## 4a-Carbinolamine tetrahydrobiopterin

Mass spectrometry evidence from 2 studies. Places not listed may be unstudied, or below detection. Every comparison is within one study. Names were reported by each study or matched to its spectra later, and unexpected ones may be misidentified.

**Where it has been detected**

• A549 cells (Homo sapiens) — 1 study
• 143B cells (Homo sapiens) — 1 study
• 143B cells (Homo sapiens with Saccharomyces cerevisiae) — 1 study

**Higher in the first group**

• human 143B osteosarcoma cells; antimycin and myxothiazol (24 h) vs ethanol vehicle, in wild-type cells: 2.2-fold (n=3)